**Uncharacterized protein YOR020W-A (YOR020W-A), Saccharomyces cerevisiae [Q3E824]**

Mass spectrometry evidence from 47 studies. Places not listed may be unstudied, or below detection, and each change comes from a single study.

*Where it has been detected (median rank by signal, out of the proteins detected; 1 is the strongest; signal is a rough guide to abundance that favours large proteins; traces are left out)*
colonies: #970 of 2500 (1 study)
cultured cells: #1500 of 3500 (34 studies, middle half 1100 to 2200)
meiotic cells: #1800 of 2600 (1 study)

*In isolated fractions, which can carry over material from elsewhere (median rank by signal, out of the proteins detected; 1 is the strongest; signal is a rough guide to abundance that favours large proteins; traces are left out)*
cultured cells, mitochondria: #220 of 1700 (2 studies, 170 to 280)
cultured cells, nucleus: #870 of 3300 (1 study)
cultured cells, 3,000 g pellet: #1200 of 3900 (1 study)

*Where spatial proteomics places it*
mitochondrion: yeast cells

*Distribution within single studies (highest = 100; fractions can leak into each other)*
fractions of cultured cells: 30 kDa filter retentate 100, 50 kDa filter retentate 37, 100 kDa filter retentate 35
fractions of cultured cells: 3,000 g pellet 100, 1,000 g pellet 84, 6,000 g pellet 24

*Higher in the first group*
tunicamycin (4 h) vs untreated, in wild-type Saccharomyces cerevisiae cells grown in SCD medium: 2.7× (n=4)
NatA knockout vs wild type, both grown on glycerol, in BY4741 yeast cells: 1.9× (n=3)
2 h glycerol at 37°C vs glucose, wild type, in Saccharomyces cerevisiae BY4741 cells: 1.6× (n=4)
8 mM DTT (2 h) vs untreated, in whole-cell homogenate of Saccharomyces cerevisiae (strain SSY122) cells grown in SCD medium: 2.4× (n=3)
2 ug/ml tunicamycin (3 h) vs untreated, in whole-cell homogenate of Saccharomyces cerevisiae (strain SSY122) cells grown in SCD medium: 3.5× (n=3)
ethanol vs glucose as carbon source, wild type, in Saccharomyces cerevisiae cells: 2.6× (n=4)
prior heat shock vs no heat shock, 1 h glucose starvation, in haploid Saccharomyces cerevisiae cells grown in SCD medium: 1.7× (n=4)

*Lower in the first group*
NatB catalytic subunit (naa20) knockout vs wild type, both in synthetic complete medium at 30 °C, in BY4741 yeast cells: 2× (n=4)
2 h recovery vs YPE growth, wild type, in Saccharomyces cerevisiae cells: 2× (n=3)

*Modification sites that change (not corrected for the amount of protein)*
S53 phosphorylation (Q3E824): nitrogen starvation vs exponential growth, wild type, in Saccharomyces cerevisiae wild-type cells grown in synthetic dextrose complete medium: 8.1× higher (n=6)
S56 phosphorylation (Q3E824): nitrogen starvation vs exponential growth, wild type, in Saccharomyces cerevisiae wild-type cells grown in synthetic dextrose complete medium: 2.2× higher (n=6)
S71 phosphorylation (Q3E824): rapamycin for 1 h vs untreated, in npr1 deletion cells, in Saccharomyces cerevisiae cells grown in synthetic dextrose complete medium: 2.4× higher (n=3)